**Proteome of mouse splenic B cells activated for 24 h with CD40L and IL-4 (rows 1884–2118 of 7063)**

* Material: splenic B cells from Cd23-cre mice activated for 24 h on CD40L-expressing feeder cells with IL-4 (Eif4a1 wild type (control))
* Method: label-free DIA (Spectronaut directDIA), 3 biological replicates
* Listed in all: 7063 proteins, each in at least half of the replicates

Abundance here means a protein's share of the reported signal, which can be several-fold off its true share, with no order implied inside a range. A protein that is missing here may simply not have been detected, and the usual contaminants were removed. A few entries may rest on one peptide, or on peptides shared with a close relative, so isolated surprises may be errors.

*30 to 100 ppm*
Aamp (Angio-associated migratory protein) [J3QN89]; Abi1 (Abl interactor 1) [Q8CBW3]; Acot7 (Cytosolic acyl coenzyme A thioester hydrolase) [Q91V12]; Acsl5 (Long-chain-fatty-acid--CoA ligase 5) [Q8JZR0]; Actr1a (Alpha-centractin) [P61164]; Agk (Acylglycerol kinase, mitochondrial) [Q9ESW4]; Ago2 (Protein argonaute-2) [Q8CJG0]; Agps (Alkyldihydroxyacetonephosphate synthase, peroxisomal) [Q8C0I1]; Ahnak (AHNAK nucleoprotein (desmoyokin)) [E9Q616]; Ak3 (GTP:AMP phosphotransferase AK3, mitochondrial) [Q9WTP7]; Alad (Delta-aminolevulinic acid dehydratase) [P10518]; Aldh16a1 (Aldehyde dehydrogenase family 16 member A1) [Q571I9]; Ampd2 (AMP deaminase 2) [Q9DBT5]; Anapc1 (Anaphase-promoting complex subunit 1) [P53995].
Ankle2 (Ankyrin repeat and LEM domain-containing protein 2) [Q6P1H6]; Ankrd44 (Serine/threonine-protein phosphatase 6 regulatory ankyrin repeat subunit B) [B2RXR6]; Ap1g2 (AP-1 complex subunit gamma-like 2) [O88512]; Arhgef6 (Rho guanine nucleotide exchange factor 6) [Q8K4I3]; Arid1b (AT-rich interactive domain-containing protein 1B) [E9Q4N7]; Arl1 (ADP-ribosylation factor-like protein 1) [P61211]; Ass1 (Argininosuccinate synthase) [P16460]; Atad2 (ATPase family AAA domain-containing protein 2) [Q8CDM1]; Atp6v1c1 (V-type proton ATPase subunit C 1) [Q9Z1G3]; Atp6v1e1 (V-type proton ATPase subunit E 1) [P50518]; B2m (Beta-2-microglobulin) [P01887]; Bles03 (UPF0696 protein C11orf68 homolog) [Q8VD62]; Blnk (B-cell linker protein) [Q9QUN3]; Bri3bp (BRI3-binding protein) [Q8BXV2].
Bud31 (Protein BUD31 homolog) [Q6PGH1]; Capns1 (Calpain small subunit 1) [O88456]; Casp1 (Caspase-1) [P29452]; Cast (Calpastatin) [P51125]; Cd19 (B-lymphocyte antigen CD19) [P25918]; Cdc40 (Pre-mRNA-processing factor 17) [Q9DC48]; Cdk6 (Cyclin-dependent kinase 6) [Q64261]; Cdkn2aip (CDKN2A-interacting protein) [Q8BI72]; Chchd3 (MICOS complex subunit Mic19) [Q9CRB9]; Chd1 (Chromodomain-helicase-DNA-binding protein 1) [P40201]; Chd8 (Chromodomain-helicase-DNA-binding protein 8) [Q09XV5]; Chmp2a (Charged multivesicular body protein 2a) [Q9DB34]; Cisd1 (CDGSH iron-sulfur domain-containing protein 1) [Q91WS0]; Clasp1 (CLIP-associating protein 1) [Q80TV8].
Clasp2 (CLIP-associating protein 2) [Q8BRT1]; Clptm1 (Putative lipid scramblase CLPTM1) [Q8VBZ3]; Cnot3 (CCR4-NOT transcription complex subunit 3) [Q8K0V4]; Coro2a (Coronin-2A) [Q8C0P5]; Cpsf7 (Cleavage and polyadenylation specificity factor subunit 7) [Q8BTV2]; Csnk1a1 (Casein kinase I isoform alpha) [Q8BK63]; Ctdp1 (RNA polymerase II subunit A C-terminal domain phosphatase) [Q7TSG2]; Ctps2 (CTP synthase 2) [P70303]; Ctr9 (RNA polymerase-associated protein CTR9 homolog) [Q62018]; Ctss (Cathepsin S) [O70370]; Cwf19l1 (CWF19-like protein 1) [Q8CI33]; Cyba (Cytochrome b-245 light chain) [Q61462]; Dap3 (Small ribosomal subunit protein mS29) [Q9ER88]; Dbi (Acyl-CoA-binding protein) [P31786].
Dbt (Lipoamide acyltransferase component of branched-chain alpha-keto acid dehydrogenase complex, mitochondrial) [P53395]; Dcun1d5 (DCN1-like protein 5) [Q9CXV9]; Ddx20 (Probable ATP-dependent RNA helicase DDX20) [Q9JJY4]; Ddx31 (ATP-dependent DNA helicase DDX31) [Q6NZQ2]; Denr (Density-regulated protein) [Q9CQJ6]; Dffa (DNA fragmentation factor subunit alpha) [O54786]; Dhx33 (ATP-dependent RNA helicase DHX33) [Q80VY9]; Dhx36 (ATP-dependent DNA/RNA helicase DHX36) [Q8VHK9]; Dis3l2 (DIS3-like exonuclease 2) [Q8CI75]; Dnah10 (Dynein, axonemal, heavy chain 10) [D3YYQ8]; Dnajb1 (DnaJ homolog subfamily B member 1) [Q9QYJ3]; Dnajc11 (DnaJ homolog subfamily C member 11) [Q5U458]; Dnajc3 (DnaJ homolog subfamily C member 3) [Q91YW3]; Dnmt3a (DNA (cytosine-5)-methyltransferase 3A) [O88508].
Dpf2 (Zinc finger protein ubi-d4) [Q61103]; Drap1 (Dr1-associated corepressor) [Q9D6N5]; Echs1 (Enoyl-CoA hydratase, mitochondrial) [Q8BH95]; Eif2b2 (Translation initiation factor eIF2B subunit beta) [Q99LD9]; Eif2b3 (Eukaryotic translation initiation factor 2B, subunit 3) [B1AUN2]; Eif4enif1 (Eukaryotic translation initiation factor 4E transporter) [Q9EST3]; Elf1 (ETS-related transcription factor Elf-1) [Q60775]; Eloc (Elongin-C) [P83940]; Elp2 (Elongator complex protein 2) [Q91WG4]; Eny2 (Transcription and mRNA export factor ENY2) [Q9JIX0]; Epb41 (Protein 4.1) [P48193]; Erlin2 (Erlin-2) [Q8BFZ9]; Ero1a (ERO1-like protein alpha) [Q8R180]; Exosc5 (Exosome complex component RRP46) [Q9CRA8].
Exosc9 (Exosome complex component RRP45) [Q9JHI7]; Fam136a (Protein FAM136A) [Q9CR98]; Fam98a (Protein FAM98A) [Q3TJZ6]; Fdxr (NADPH:adrenodoxin oxidoreductase, mitochondrial) [Q61578]; Foxp1 (Forkhead box protein P1) [P58462]; Gak (Cyclin-G-associated kinase) [Q99KY4]; Gdi1 (Rab GDP dissociation inhibitor alpha) [P50396]; Gemin4 (Gem (Nuclear organelle) associated protein 4) [Q6P6L6]; Gfus (GDP-L-fucose synthase) [P23591]; Gimap1 (GTPase IMAP family member 1) [P70224]; Glg1 (Golgi apparatus protein 1) [Q61543]; Gmppb (Mannose-1-phosphate guanylyltransferase catalytic subunit beta) [Q8BTZ7]; Gsto1 (Glutathione S-transferase omega-1) [O09131]; H1-0 (Histone H1.0) [P10922].
Hadh (Hydroxyacyl-coenzyme A dehydrogenase, mitochondrial) [Q61425]; Herc4 (Probable E3 ubiquitin-protein ligase HERC4) [Q6PAV2]; Hmgn5 (High mobility group nucleosome-binding domain-containing protein 5) [Q9JL35]; Htra2 (Serine protease HTRA2, mitochondrial) [Q9JIY5]; Igbp1 (Immunoglobulin-binding protein 1) [Q61249]; Ikbkb (Inhibitor of nuclear factor kappa-B kinase subunit beta) [O88351]; Ilkap (Integrin-linked kinase-associated serine/threonine phosphatase 2C) [Q8R0F6]; Ipo11 (Importin-11) [Q8K2V6]; Itgb2 (Integrin beta-2) [P11835]; Iws1 (Protein IWS1 homolog) [Q8C1D8]; Jpt2 (Jupiter microtubule associated homolog 2) [Q6PGH2]; Kansl3 (KAT8 regulatory NSL complex subunit 3) [A2RSY1]; Kif2a (Kinesin-like protein KIF2A) [P28740]; Klhdc4 (Kelch domain-containing protein 4) [Q921I2].
Lactb (Serine beta-lactamase-like protein LACTB, mitochondrial) [Q9EP89]; Lamtor1 (Ragulator complex protein LAMTOR1) [Q9CQ22]; Larp4b (La-related protein 4B) [Q6A0A2]; Lig3 (DNA ligase 3) [P97386]; Lpxn (Leupaxin) [Q99N69]; Lsm14a (Protein LSM14 homolog A) [Q8K2F8]; Lsm3 (U6 snRNA-associated Sm-like protein LSm3) [P62311]; Ltn1 (E3 ubiquitin-protein ligase listerin) [Q6A009]; Mfap1a/Mfap1b (Microfibrillar-associated protein 1A) [C0HKD8]; Morc3 (MORC family CW-type zinc finger protein 3) [F7BJB9]; Mrpl11 (Large ribosomal subunit protein uL11m) [Q9CQF0]; Mrpl37 (Large ribosomal subunit protein mL37) [Q921S7]; Mrps5 (Small ribosomal subunit protein uS5m) [Q99N87]; Mta1 (Metastasis-associated protein MTA1) [Q8K4B0].
Mtx1 (Metaxin-1) [P47802]; Myef2 (Myelin expression factor 2) [Q8C854]; Myo5a (Unconventional myosin-Va) [Q99104]; Ndufa13 (NADH dehydrogenase [ubiquinone] 1 alpha subcomplex subunit 13) [Q9ERS2]; Ndufc2 (NADH dehydrogenase [ubiquinone] 1 subunit C2) [Q9CQ54]; Ndufs7 (NADH dehydrogenase [ubiquinone] iron-sulfur protein 7, mitochondrial) [Q9DC70]; Nelfa (Negative elongation factor A) [Q8BG30]; Nipbl (Nipped-B-like protein) [Q6KCD5]; Nmd3 (60S ribosomal export protein NMD3) [Q99L48]; Nop10 (H/ACA ribonucleoprotein complex subunit 3) [Q9CQS2]; Nosip (Nitric oxide synthase-interacting protein) [Q9D6T0]; Npepl1 (Probable aminopeptidase NPEPL1) [Q6NSR8]; Nploc4 (Nuclear protein localization protein 4 homolog) [P60670]; Nsdhl (Sterol-4-alpha-carboxylate 3-dehydrogenase, decarboxylating) [Q9R1J0].
Nub1 (NEDD8 ultimate buster 1) [P54729]; Nubp2 (Cytosolic Fe-S cluster assembly factor NUBP2) [Q9R061]; Ogfr (Opioid growth factor receptor) [Q99PG2]; Otulin (Ubiquitin thioesterase otulin) [Q3UCV8]; Pacsin2 (Protein kinase C and casein kinase substrate in neurons protein 2) [Q9WVE8]; Paf1 (RNA polymerase II-associated factor 1 homolog) [Q8K2T8]; Pafah1b2 (Platelet-activating factor acetylhydrolase IB subunit alpha2) [Q61206]; Pbrm1 (Protein polybromo-1) [Q8BSQ9]; Pcca (Propionyl-CoA carboxylase alpha chain, mitochondrial) [Q91ZA3]; Pdlim1 (PDZ and LIM domain protein 1) [O70400]; Pdlim5 (PDZ and LIM domain protein 5) [Q8CI51]; Pdxk (Pyridoxal kinase) [Q8K183]; Pik3r1 (Phosphatidylinositol 3-kinase regulatory subunit alpha) [P26450]; Pnpt1 (Polyribonucleotide nucleotidyltransferase 1, mitochondrial) [Q8K1R3].
Pola1 (DNA polymerase alpha catalytic subunit) [P33609]; Poldip2 (Polymerase delta-interacting protein 2) [Q91VA6]; Pole (DNA polymerase epsilon catalytic subunit A) [Q9WVF7]; Polr1e (DNA-directed RNA polymerase I subunit RPA49) [Q8K202]; Polr2d (DNA-directed RNA polymerase II subunit RPB4) [Q9D7M8]; Ppif (Peptidyl-prolyl cis-trans isomerase F, mitochondrial) [Q99KR7]; Ppil1 (Peptidyl-prolyl cis-trans isomerase-like 1) [Q9D0W5]; Ppil4 (Peptidyl-prolyl cis-trans isomerase-like 4) [Q9CXG3]; Ppme1 (Protein phosphatase methylesterase 1) [Q8BVQ5]; Ppp2r5d (Serine/threonine-protein phosphatase 2A 56 kDa regulatory subunit) [Q7TNL5]; Ppwd1 (Peptidylprolyl isomerase domain and WD repeat-containing protein 1) [Q8CEC6]; Prps2 (Ribose-phosphate pyrophosphokinase 2) [Q9CS42]; Psph (Phosphoserine phosphatase) [Q99LS3]; Ptpn2 (Tyrosine-protein phosphatase non-receptor type 2) [Q06180].
Ptprcap (Protein tyrosine phosphatase receptor type C-associated protein) [Q64697]; Pygm (Glycogen phosphorylase, muscle form) [Q9WUB3]; Q9D937 (Uncharacterized protein C11orf98 homolog); Rbm34 (RNA-binding protein 34) [Q8C5L7]; Rbm6 (RNA-binding motif protein 6) [S4R1W5]; Rfc1 (Replication factor C subunit 1) [P35601]; Rhof (Rho-related GTP-binding protein RhoF) [Q8BYP3]; Rigi (Antiviral innate immune response receptor RIG-I) [Q6Q899]; Rmdn3 (Regulator of microtubule dynamics protein 3) [Q3UJU9]; Rock2 (Rho-associated protein kinase 2) [P70336]; Rpa2 (Replication protein A 32 kDa subunit) [Q62193]; Rpp30 (Ribonuclease P protein subunit p30) [O88796]; Rrp8 (Ribosomal RNA-processing protein 8) [Q9DB85]; Rsf1 (Remodeling and spacing factor 1) [E9PWW9].
RtcA (RNA 3'-terminal phosphate cyclase) [Q9D7H3]; Sap30bp (SAP30-binding protein) [Q02614]; Sema7a (Semaphorin-7A) [Q9QUR8]; Septin9 (Septin-9) [Q80UG5]; Sh3bgrl (Adapter Sh3bgrl) [Q9JJU8]; Sh3glb1 (Endophilin-B1) [Q9JK48]; Slc1a5 (Neutral amino acid transporter B(0)) [P51912]; Slc4a1ap (Solute carrier family 4 (anion exchanger), member 1, adaptor protein) [E9PX68]; Slc7a5 (Large neutral amino acids transporter small subunit 1) [Q9Z127]; Smpd4 (Sphingomyelin phosphodiesterase 4) [Q6ZPR5]; Spag7 (Sperm-associated antigen 7) [Q7TNE3]; Srp14 (Signal recognition particle 14 kDa protein) [P16254]; Sugp1 (SURP and G-patch domain-containing protein 1) [Q8CH02]; Sumo1 (Small ubiquitin-related modifier 1) [P63166].
Surf4 (Surfeit locus protein 4) [Q64310]; Syf2 (Pre-mRNA-splicing factor SYF2) [Q9D198]; Tbl1xr1 (F-box-like/WD repeat-containing protein TBL1XR1) [Q8BHJ5]; Thada (tRNA (32-2'-O)-methyltransferase regulator THADA) [A8C756]; Thoc6 (THO complex subunit 6 homolog) [Q5U4D9]; Tia1 (Cytotoxic granule associated RNA binding protein TIA1) [P52912]; Tial1 (Nucleolysin TIAR) [P70318]; Tiprl (TIP41-like protein) [Q8BH58]; Tma16 (Translation machinery-associated protein 16) [Q9CR02]; Tmem33 (Transmembrane protein 33) [Q9CR67]; Tmem43 (Transmembrane protein 43) [Q9DBS1]; Tomm20 (Mitochondrial import receptor subunit TOM20 homolog) [Q9DCC8]; Tp53bp1 (TP53-binding protein 1) [P70399]; Tpd52 (Tumor protein D52) [Q62393].
Tra2a (Transformer-2 protein homolog alpha) [Q6PFR5]; Trappc3 (Trafficking protein particle complex subunit 3) [O55013]; Trmt1 (tRNA (guanine(26)-N(2))-dimethyltransferase) [Q3TX08]; Trmt2a (tRNA (uracil-5-)-methyltransferase homolog A) [Q8BNV1]; Tsfm (Elongation factor Ts, mitochondrial) [Q9CZR8]; Tsnax (Translin-associated protein X) [Q9QZE7]; Ube2o ((E3-independent) E2 ubiquitin-conjugating enzyme UBE2O) [Q6ZPJ3]; Ubfd1 (Ubiquitin domain-containing protein UBFD1) [Q78JW9]; Ubl5 (Ubiquitin-like protein 5) [Q9EPV8]; Uck2 (Uridine-cytidine kinase 2) [Q99PM9]; Ufd1 (Ubiquitin recognition factor in ER-associated degradation protein 1) [P70362]; Ufl1 (E3 UFM1-protein ligase 1) [Q8CCJ3]; Unc45a (Protein unc-45 homolog A) [Q99KD5]; Usp19 (Ubiquitin carboxyl-terminal hydrolase 19) [Q3UJD6].
Utp25 (U3 small nucleolar RNA-associated protein 25 homolog) [Q8BTT6]; Vcl (Vinculin) [Q64727]; Vma21 (Vacuolar ATPase assembly integral membrane protein Vma21) [Q78T54]; Vma22 (Vacuolar ATPase assembly protein VMA22) [Q8VE99]; Washc2 (WASH complex subunit 2) [Q6PGL7]; Wdr74 (WD repeat-containing protein 74) [Q8VCG3]; Wiz (Protein Wiz) [O88286]; Ykt6 (Synaptobrevin homolog YKT6) [Q9CQW1]; Zc3h14 (Zinc finger CCCH domain-containing protein 14) [Q8BJ05]; Zcchc8 (Zinc finger CCHC domain-containing protein 8) [Q9CYA6]; Zranb2 (Zinc finger Ran-binding domain-containing protein 2) [Q9R020].